Title: hsp90-2 (Heat shock protein 90), Mytilus galloprovincialis [C0Z203]

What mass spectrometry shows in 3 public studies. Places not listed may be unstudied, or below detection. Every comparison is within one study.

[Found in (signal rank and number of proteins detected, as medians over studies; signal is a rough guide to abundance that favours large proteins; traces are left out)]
• gill; #22 of 3600 (1 study)
• oocytes; #44 of 2700 (1 study)
• hemocytes; #37 of 1100 (1 study)